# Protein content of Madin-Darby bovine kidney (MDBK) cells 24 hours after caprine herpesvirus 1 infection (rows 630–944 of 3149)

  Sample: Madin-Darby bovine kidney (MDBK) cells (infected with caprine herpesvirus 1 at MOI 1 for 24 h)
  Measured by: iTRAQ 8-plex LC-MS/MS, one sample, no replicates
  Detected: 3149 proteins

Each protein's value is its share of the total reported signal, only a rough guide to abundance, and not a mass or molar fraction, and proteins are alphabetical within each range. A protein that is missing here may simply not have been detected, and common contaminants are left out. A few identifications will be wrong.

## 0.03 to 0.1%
gene_name	description
ABCF1	ATP binding cassette subfamily F member 1
ABCF2	ATP-binding cassette sub-family F member 2
ABHD14B	Putative protein-lysine deacylase ABHD14B
ACOT9	Acyl-coenzyme A thioesterase 9, mitochondrial
ACTL6A	ACTL6A protein
ADSL	Adenylosuccinate lyase
AIMP1	Aminoacyl tRNA synthetase complex interacting multifunctional protein 1
AKR7A2	AKR7A2 protein
ALDH7A1	Alpha-aminoadipic semialdehyde dehydrogenase
ALYREF	THO complex subunit 4
ANXA11	Annexin
AP-B	Aminopeptidase B
AP1M1	AP-1 complex subunit mu-1
AP2A1	AP-2 complex subunit alpha
API5	Apoptosis inhibitor 5
APPL1	APPL1 protein
APRT	Adenine phosphoribosyltransferase
ARF4	ADP-ribosylation factor 4
ARHGAP1	Rho GTPase activating protein 1
ARHGEF2	Rho/Rac guanine nucleotide exchange factor 2
ATP1B1	Sodium/potassium-transporting ATPase subunit beta
ATP5F1D	ATP synthase F(1) complex subunit delta, mitochondrial
ATP5PF	ATP synthase peripheral stalk subunit F6, mitochondrial
BIN1	Bridging integrator 1
BLVRB	Flavin reductase (NADPH)
BoLA	MHC class I antigen
BSG	Basigin
CA2	Carbonic anhydrase 2
CALU	Calumenin
CAPG	Macrophage-capping protein
CAPN1	Calpain-1 catalytic subunit
CAPNS1	Calpain small subunit 1
CAPRIN1	Caprin-1
CAPZA2	F-actin-capping protein subunit alpha-2
CCAR1	Cell division cycle and apoptosis regulator 1
CELF1	CUGBP Elav-like family member 1
CFL1	Cofilin 1 (Non-muscle)
CHMP1B	Charged multivesicular body protein 1b
CLIC1	Chloride intracellular channel protein 1
CLTA	Clathrin light chain A
CNDP2	Cytosolic non-specific dipeptidase
CNN3	Calponin-3
CNP	2',3'-cyclic-nucleotide 3'-phosphodiesterase
COLGALT1	Procollagen galactosyltransferase 1
COPB1	Coatomer subunit beta
CORO1B	Coronin
COTL1	Coactosin-like protein
COX2	Cytochrome c oxidase subunit 2
COX5A	Cytochrome c oxidase subunit 5A, mitochondrial
COX5B	Cytochrome c oxidase subunit 5B, mitochondrial
CPNE3	CPNE3 protein
CPSF7	Cleavage and polyadenylation specific factor 7
CS	Citrate synthase, mitochondrial
CSRP1	Cysteine and glycine-rich protein 1
CSTB	Cystatin-B
CTSD	Cathepsin D
CYFIP1	Cytoplasmic FMR1-interacting protein 1
DDAH1	N(G),N(G)-dimethylarginine dimethylaminohydrolase 1
DDX18	RNA helicase
DDX19B	DEAD-box helicase 19B
DDX23	DDX23 protein
DDX27	Probable ATP-dependent RNA helicase DDX27
DNAJA2	DnaJ homolog subfamily A member 2
DNAJC7	DnaJ heat shock protein family (Hsp40) member C7
DNM1L	Dynamin-1-like protein
DNM2	Dynamin-2
DYNC1LI2	Dynein cytoplasmic 1 light intermediate chain 2
E1BA13	Uncharacterized protein
EEA1	Early endosome antigen 1
EHD2	EH-domain containing 2
EHD4	EH domain containing 4
EIF2AK2	Eukaryotic translation initiation factor 2-alpha kinase 2
EIF2S1	Eukaryotic translation initiation factor 2 subunit 1
EIF3D	Eukaryotic translation initiation factor 3 subunit D
EIF3L	Eukaryotic translation initiation factor 3 subunit L
EIF4E	Eukaryotic translation initiation factor 4E
EIF4H	Eukaryotic translation initiation factor 4H
EPHA2	EPH receptor A2
ERICH5	Glutamate-rich protein 5
ERP44	Endoplasmic reticulum resident protein 44
ESYT2	Extended synaptotagmin 2
F1N6U4	Septin 9
FAM129B	Family with sequence similarity 129 member B
FDPS	Farnesyl pyrophosphate synthase
FILIP1L	Filamin A interacting protein 1 like
FKBP9	Peptidyl-prolyl cis-trans isomerase FKBP9
G3BP1	Ras GTPase-activating protein-binding protein 1
G3MX90	Serine/threonine-protein phosphatase
GALM	Galactose mutarotase
GLRX3	Glutaredoxin-3
GLS	Glutaminase
GNL3	G protein nucleolar 3
GOT1	Aspartate aminotransferase, cytoplasmic
GTF2B	Transcription initiation factor IIB
GTPBP4	Nucleolar GTP-binding protein 1
H2AFY	Core histone macro-H2A
H3-3A	Histone H3.3
HEATR1	HEAT repeat containing 1
HELLS	Helicase, lymphoid specific
HERC6	HECT and RLD domain containing E3 ubiquitin protein ligase family member 6
HK2	Hexokinase 2
HMGB1	High mobility group protein B1
HNRNPH3	Heterogeneous nuclear ribonucleoprotein H3
HNRNPUL2	Uncharacterized protein
HNRPC	Heterogeneous nuclear ribonucleoprotein C (C1/C2)
HP1BP3	Heterochromatin protein 1-binding protein 3
IDE	Insulin-degrading enzyme
ITGA5	Integrin alpha-5
ITGAV	Integrin alpha-V
JUP	Junction plakoglobin
KPNA4	Importin subunit alpha
LAMC1	Laminin subunit gamma 1
LARP1	La ribonucleoprotein domain family member 1
LARP4	LARP4 protein
LETM1	Mitochondrial proton/calcium exchanger protein
LOC515570	Uncharacterized protein
LOC789567	LOC789567 protein
LSM8	U6 snRNA-associated Sm-like protein LSm8
LYAR	Ly1 antibody reactive
LYPLA1	Acyl-protein thioesterase 1
MANF	Mesencephalic astrocyte-derived neurotrophic factor
MAPRE1	Microtubule-associated protein RP/EB family member 1
MAT2A	S-adenosylmethionine synthase
METAP2	Methionine aminopeptidase 2
MFGE8	Lactadherin
MSH6	MutS homolog 6
MTCH2	Mitochondrial carrier homolog 2
NAA50	N-alpha-acetyltransferase 50
NACA	Nascent polypeptide-associated complex subunit alpha
NAT10	RNA cytidine acetyltransferase
NEDD4L	E3 ubiquitin-protein ligase
NOC2L	Nucleolar complex protein 2 homolog
NOP56	Nucleolar protein 56
NUP155	Nucleoporin 155
NUP214	Nucleoporin 214
NUTF2	Nuclear transport factor 2
O02717	Non-muscle myosin heavy chain
OGDH	2-oxoglutarate dehydrogenase complex component E1
ORF	ORF protein
P4HA1	Prolyl 4-hydroxylase subunit alpha-1
PACSIN2	Protein kinase C and casein kinase substrate in neurons 2
PAFAH1B1	Platelet-activating factor acetylhydrolase IB subunit alpha
PARVA	PARVA protein
PBK	PBK protein
PCK2	Phosphoenolpyruvate carboxykinase 2, mitochondrial
PCNP	PEST proteolytic signal-containing nuclear protein
PEBP1	Phosphatidylethanolamine-binding protein 1
PGLS	6-phosphogluconolactonase
PITPNB	Phosphatidylinositol transfer protein beta isoform
PLAA	PLAA protein
PNN	Pinin
PPA2	pyrophosphatase (Inorganic) 2
PPAT	Amidophosphoribosyltransferase
PRDX3	Thioredoxin-dependent peroxide reductase, mitochondrial
PREP	PREP protein
PRPF3	U4/U6 small nuclear ribonucleoprotein Prp3
PRPF4	U4/U6 small nuclear ribonucleoprotein Prp4
PSMA5	Proteasome subunit alpha type-5
PSMB1	Proteasome subunit beta type
PSMB4	Proteasome subunit beta type-4
PSMC6	26S proteasome regulatory subunit 10B
PSMD4	26S proteasome non-ATPase regulatory subunit 4
PSMD6	26S proteasome non-ATPase regulatory subunit 6
PSMD8	26S proteasome non-ATPase regulatory subunit 8
PSME2	Proteasome activator complex subunit 2
PSPH	Phosphoserine phosphatase
PUF60	Poly(U)-binding-splicing factor PUF60
PYCR3	Pyrroline-5-carboxylate reductase 3
RAB6A	Uncharacterized protein
RAC1	Ras-related C3 botulinum toxin substrate 1
RBM12B	RNA binding motif protein 12B
RBM25	RNA binding motif protein 25
RBM39	RBM39 protein
RBM4	RNA-binding protein 4
REEP5	Receptor expression-enhancing protein
RELA	NF-kappaB transcription factor p65 subunit
ROCK2	Rho-associated protein kinase 2
RPA1	Replication protein A subunit
RPL11	Large ribosomal subunit protein uL5
RPL29	Large ribosomal subunit protein eL29
RPL36AL	60S ribosomal protein L36a
RPLP0	Large ribosomal subunit protein uL10
RPS16	Small ribosomal subunit protein uS9
RPS20	Small ribosomal subunit protein uS10
RPS24	Small ribosomal subunit protein eS24
RRAS2	RAS related 2
RTN4	Reticulon
SAP18	Histone deacetylase complex subunit SAP18
SDHA	Succinate dehydrogenase [ubiquinone] flavoprotein subunit, mitochondrial
SEC61A1	Protein transport protein Sec61 subunit alpha isoform 1
SEPTIN2	Septin-2
SEPTIN8	Septin-8
SERPINB1	Leukocyte elastase inhibitor
SET	SET nuclear oncogene
SFXN1	Sideroflexin
SKIV2L2	SKIV2L2 protein
SLC25A1	Tricarboxylate transport protein, mitochondrial
SLC25A12	SLC25A12 protein
SLTM	SAFB like transcription modulator
SMAP	Small acidic protein
SMARCA5	SMARCA5 protein
SNRNP70	U1 small nuclear ribonucleoprotein 70 kDa
SNX18	Sorting nexin
SRSF7	Serine/arginine-rich splicing factor 7
STOML2	Stomatin (EPB72)-like 2
STT3A	Integral membrane protein 1
TAP1	TAP1 protein
TBCA	Tubulin-specific chaperone A
TCEA1	Transcription elongation factor A protein 1
TCEB2	Elongin B
TES	Testin
TFAM	Transcription factor A, mitochondrial
THBS1	Thrombospondin-1
TIMM44	Mitochondrial import inner membrane translocase subunit TIM44
TJP2	Tight junction protein 2
TMPO	Thymopoietin
TMX1	Thioredoxin-related transmembrane protein 1
TNS1	Tensin-1
TOP2A	DNA topoisomerase 2
TPD52	Tumor protein D52
TPM3	Tropomyosin alpha-3 chain
TPP2	Tripeptidyl-peptidase 2
TRIM25	TRIM25 protein
TRIP13	Thyroid hormone receptor interactor 13
TUBB5	Tubulin beta-5 chain
TXNRD1	Thioredoxin reductase 1, cytoplasmic
UBR4	Ubiquitin protein ligase E3 component n-recognin 4
UNC45A	UNC45A protein
UQCRFS1	Cytochrome b-c1 complex subunit Rieske, mitochondrial
USP14	Ubiquitin carboxyl-terminal hydrolase 14
USP9X	Probable ubiquitin carboxyl-terminal hydrolase FAF-Y
UTRN	Utrophin
VBP1	Prefoldin subunit 3
VPS4B	Vacuolar protein sorting-associated protein 4B
WARS1	Tryptophan--tRNA ligase, cytoplasmic
WDR44	WD repeat domain 44
YBX3	CSDA protein
YLPM1	YLP motif containing 1
ZC3H14	Zinc finger CCCH domain-containing protein 14
ZC3H15	Zinc finger CCCH domain-containing protein 15
ZNFX1	Zinc finger NFX1-type containing 1

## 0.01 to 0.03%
gene	description
ABRACL	Costars family protein ABRACL
AGFG1	Arf-GAP domain and FG repeat-containing protein 1
ARID1A	AT-rich interaction domain 1A
ARPC1A	Actin-related protein 2/3 complex subunit 1A
BCAT1	Branched-chain-amino-acid aminotransferase
CIAPIN1	Anamorsin
CNOT1	CCR4-NOT transcription complex subunit 1
CPSF6	Cleavage and polyadenylation-specificity factor subunit 6
CRK	CRK proto-oncogene, adaptor protein
CRYZ	Zeta-crystallin
CTH	Cystathionine gamma-lyase
E1BFX3	Ribosomal protein L37
ECPAS	Proteasome adapter and scaffold protein ECM29
EDC4	Enhancer of mRNA decapping 4
EIF3F	Eukaryotic translation initiation factor 3 subunit F
EIF3M	Eukaryotic translation initiation factor 3 subunit M
FARSB	FARSB protein
FLII	FLII, actin remodeling protein
FN1	Fibronectin
GIGYF2	GIGYF2 protein
GLO1	Lactoylglutathione lyase
GLOD4	GLOD4 protein
HCFC1	Host cell factor C1
HKDC1	Hexokinase domain containing 1
ILK	Scaffold protein ILK
IMPDH1	Inosine-5'-monophosphate dehydrogenase
ITGA3	Integrin alpha-3
LAMA5	Laminin subunit alpha 5
LAMB1	Laminin subunit beta 1
LMAN1	LMAN1 protein
LONP1	Lon protease homolog, mitochondrial
LSM12	Protein LSM12
LSM7	LSM7 homolog, U6 small nuclear RNA and mRNA degradation associated
MAP1B	Microtubule associated protein 1B
METTL13	eEF1A lysine and N-terminal methyltransferase
NDUFA4	Cytochrome c oxidase subunit NDUFA4
NDUFV1	NADH dehydrogenase [ubiquinone] flavoprotein 1, mitochondrial
NDUFV3	NADH dehydrogenase [ubiquinone] flavoprotein 3, mitochondrial
NFKB2	Nuclear factor kappa B subunit 2
NPLOC4	NPL4 homolog, ubiquitin recognition factor
NUP50	Nucleoporin 50
OAS1Y	2'-5' oligoadenylate synthase
OXSR1	Oxidative stress responsive 1
P4HA2	Prolyl 4-hydroxylase subunit alpha 2
PCBP2	Poly(RC) binding protein 2
PEG10	Retrotransposon-derived protein PEG10 isoform 1
PFKP	ATP-dependent 6-phosphofructokinase
PLEKHA7	Pleckstrin homology domain containing A7
PPIL1	Peptidyl-prolyl cis-trans isomerase-like 1
PPM1G	Protein phosphatase 1G
PRMT1	HMT1 hnRNP methyltransferase-like 2 isoform 3
PSMB7	Proteasome subunit beta type
QARS1	Glutamine--tRNA ligase
RAB10	RAB10 protein
RAB11FIP5	Rab11 family-interacting protein 5
RAB3GAP2	RAB3 GTPase activating non-catalytic protein subunit 2
RANBP1	Ran-specific GTPase-activating protein
REXO2	Oligoribonuclease, mitochondrial
RPL14	60S ribosomal protein L14
RRS1	Ribosome biogenesis regulatory protein
RSU1	Ras suppressor protein 1
SEC23IP	SEC23 interacting protein
SMARCC2	SWI/SNF related, matrix associated, actin dependent regulator of chromatin subfamily c member 2
SON	SON DNA binding protein
SRP68	Signal recognition particle subunit SRP68
SSR1	Translocon-associated protein subunit alpha
STK10	Serine/threonine-protein kinase 10
SUGT1	Protein SGT1 homolog
TPMT	Thiopurine S-methyltransferase
TUBB6	Tubulin beta-6 chain
TXNDC5	Thioredoxin domain-containing protein 5 precursor
UBA2	UBA2 protein
W5XIL1	MHC class I antigen
ZNF207	Zinc finger protein 207